**TG O-18:0_16:0_18:0**

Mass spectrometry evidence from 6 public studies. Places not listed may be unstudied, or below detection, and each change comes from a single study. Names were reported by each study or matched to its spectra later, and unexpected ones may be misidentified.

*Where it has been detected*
• liver (Mus musculus) | 3 studies
• whole body (Haemonchus contortus) | 1 study
• liver tumor (Mus musculus) | 1 study
• pancreatic tumor cancer cells (Mus musculus) | 1 study
• brain (Mus musculus) | 1 study
• blood plasma (Rattus norvegicus) | 1 study

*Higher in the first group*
• after meal vs before meal, control low-fat diet, in blood plasma of rats fed a low-fat control diet: 1.6x (n=10)

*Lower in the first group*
• after meal vs before meal, high-fat diet, in blood plasma of rats fed a high-fat diet: 1.6x (n=10)
• high-fat diet vs low-fat control diet, after meal, in blood plasma of rats fed a high-fat diet vs blood plasma of rats fed a low-fat control diet: 2.4x (n=10)